## Prophage integrase IntA (intA) in Escherichia coli [P32053]

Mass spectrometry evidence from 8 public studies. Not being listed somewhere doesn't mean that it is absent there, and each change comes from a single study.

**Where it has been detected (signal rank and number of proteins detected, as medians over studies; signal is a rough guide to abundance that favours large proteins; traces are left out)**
* cultured cells (Escherichia coli with Escherichia virus T7); #1100 of 2700 (1 study)
* cultured cells; #1200 of 2500 (5 studies, 330 to 2000)

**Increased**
* OOPS interphase (protein-RNA adducts) from UV-cross-linked Escherichia coli K-12 DH5α cells grown in M9LB medium; exponential phase vs lag phase: 1.3-fold (n=3)
* Escherichia coli K-12 MG1655 cultures; lon E240K suppressor vs rnpA49 parent, both at 40 C: 1.5-fold (n=2)

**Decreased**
* Escherichia coli K-12 DH5α cells grown in M9LB medium; early stationary phase vs exponential phase: 1.7-fold (n=3)